== Mus musculus Cytoplasmic polyadenylation element-binding protein 3 (Cpeb3) [Q7TN99] ==

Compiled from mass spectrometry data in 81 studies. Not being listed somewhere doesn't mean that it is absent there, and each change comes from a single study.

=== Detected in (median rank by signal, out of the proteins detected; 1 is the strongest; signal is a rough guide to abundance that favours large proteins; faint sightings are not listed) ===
- thalamus	no. 2200 of 8800 (1 study)
- mini-oocytes	no. 2400 of 6000 (1 study)
- cortex	no. 2000 of 4200 (1 study)
- cerebral cortex	no. 2600 of 6800 (7 studies, 1700 to 3600)
- prefrontal cortex	no. 2500 of 5700 (2 studies, 2000 to 3000)
- nucleus accumbens	no. 2400 of 5400 (1 study)
- olfactory bulb	no. 2400 of 5200 (2 studies, 2200 to 2600)
- retina	no. 2900 of 7300 (3 studies, 2500 to 4200)
- hippocampal CA pyramidal cell layer	no. 2200 of 3800 (1 study)
- brain	no. 2900 of 6800 (16 studies, middle half 2600 to 3800)
- hippocampus	no. 2800 of 5800 (15 studies, middle half 2500 to 3200)
- heart	no. 2500 of 4900 (5 studies, 2200 to 3300)
- quadriceps muscle	no. 2400 of 4000 (1 study)
- corpus callosum	no. 2900 of 5100 (2 studies, 2800 to 3000)
- striatum	no. 3300 of 6500 (5 studies, 2500 to 5300)
- forebrain excitatory neurons	no. 2800 of 4700 (1 study)
- midbrain	no. 3000 of 5100 (1 study)
- hypothalamus	no. 3500 of 6300 (3 studies, 2500 to 4100)
- kidney tubules	no. 4000 of 6600 (1 study)
- cerebellum	no. 4200 of 6700 (4 studies, 3000 to 4300)
- primary neurons	no. 5000 of 9200 (1 study)
- pancreatic islets	no. 4400 of 7000 (2 studies, 3400 to 5400)
- astrocytes	no. 4200 of 6200 (1 study)
- dorsal root ganglion	no. 5300 of 8800 (2 studies, 5100 to 5500)
- hippocampal neurons	no. 5100 of 8000 (1 study)
- liver	no. 5600 of 8600 (3 studies, 3900 to 6200)
- hippocampal graft (Homo sapiens with Mus musculus)	no. 5300 of 7600 (1 study)
- kidney	no. 6300 of 11000 (1 study)

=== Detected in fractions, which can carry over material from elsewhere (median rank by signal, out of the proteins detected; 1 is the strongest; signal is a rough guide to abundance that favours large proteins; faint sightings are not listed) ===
- brain, pericentric heterochromatin	no. 540 of 2800 (1 study)
- brain, nucleus	no. 690 of 3100 (1 study)
- cerebral cortex, synaptoneurosomes	no. 2100 of 8600 (1 study)

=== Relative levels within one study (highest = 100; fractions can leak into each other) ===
- brain 100, liver 47, kidney 45

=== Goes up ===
- methyl beta-cyclodextrin (24 h) vs vehicle — membrane fraction of bone marrow cells from INR leukemic mice cultured ex vivo — 1.6× (n=3)
- oxaliplatin (50 uM, 48 h) vs vehicle — cultured dorsal root ganglion explants of adult wild-type mice — 1.6× (n=4)
- 4F mini-oocytes (day 21) vs in vivo fully grown oocytes — oocyte-like cells (mini-oocytes) induced in culture from mouse embryonic stem cells vs fully grown oocytes collected from ovaries of mice — 4.8× (n=3)
- 8F mini-oocytes (day 21) vs in vivo fully grown oocytes — oocyte-like cells (mini-oocytes) induced in culture from mouse embryonic stem cells vs fully grown oocytes collected from ovaries of mice — 4× (n=3)
- postnatal day 5 vs day 2 — oocytes isolated from mouse ovaries — 2.4× (n=6)

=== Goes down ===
- NPLC0393 vs no NPLC0393, both with CCl4 — liver of male C57BL/6 mice — 1.3× (n=3)
- postnatal day 15 vs day 10 — oocytes isolated from mouse ovaries — 4.7× (n=6)

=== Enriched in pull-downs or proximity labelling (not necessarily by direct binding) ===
- UV cross-linked vs non-cross-linked, wild type — RNA-bound peptides from brain cells of 12-week-old wild-type and R6/2 Huntington's disease model mice — 40× (n=5)
- UV cross-linked vs non-cross-linked, R6/2 model — RNA-bound peptides from brain cells of 12-week-old wild-type and R6/2 Huntington's disease model mice — 88× (n=5)
- Homer1 intrabody-TurboID vs control TurboID — biotinylated proteins captured from hippocampal CA1 pyramidal neurons of mice — 5.7× (n=4)

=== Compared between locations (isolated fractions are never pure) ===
- cerebellum vs frontal cortex — Mus musculus — 1.5× lower (n=8)
- kidney vs brain — Mus musculus — 2.3× lower (n=2)
- liver vs brain — Mus musculus — 2.1× lower (n=2)

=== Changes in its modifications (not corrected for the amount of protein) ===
- S197 phosphorylation (Q7TN99): chronic insulin vs untreated, both insulin-stimulated — mouse 3T3-L1 adipocytes differentiated in culture — 2.2× lower (n=4)
- S197 phosphorylation (Q7TN99): TNF vs untreated, both insulin-stimulated — mouse 3T3-L1 adipocytes differentiated in culture — 2× lower (n=4)
- S197 phosphorylation (Q7TN99): high KCl (56 mM, 5 min) vs low KCl (5.6 mM, 5 min) — cultured hippocampal neurons from mouse embryos (DIV21) — 1.7× lower (n=4)